Hordeum vulgare Uncharacterized protein (A0A287EUU8)

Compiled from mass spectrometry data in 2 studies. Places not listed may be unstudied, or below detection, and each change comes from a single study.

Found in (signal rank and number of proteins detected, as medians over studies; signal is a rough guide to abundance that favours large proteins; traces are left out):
  shoot; no. 350 of 1800 (1 study)
  root; no. 420 of 1900 (1 study)
  root tip; no. 870 of 3900 (1 study)

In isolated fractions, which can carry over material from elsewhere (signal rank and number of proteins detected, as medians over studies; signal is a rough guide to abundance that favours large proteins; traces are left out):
  root tip, chromosome-depleted fraction; no. 880 of 4200 (1 study)
  root tip, chromosomes; no. 800 of 3400 (1 study)